**Bos taurus PRORSD1 (Prolyl-tRNA synthetase associated domain-containing protein 1)**

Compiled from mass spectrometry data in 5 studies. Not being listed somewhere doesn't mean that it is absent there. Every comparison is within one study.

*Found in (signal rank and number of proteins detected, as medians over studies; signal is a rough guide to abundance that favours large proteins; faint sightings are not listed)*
anterior pituitary  no. 1400 of 3800 (1 study)
MDBK cells (Bos taurus with Caprine alphaherpesvirus 1)  no. 1300 of 3100 (1 study)
MDBK cells  no. 1400 of 3100 (1 study)
testis  no. 1700 of 4400 (1 study)
kidney  no. 2700 of 5200 (1 study)
arcuate nucleus  no. 2400 of 4300 (1 study)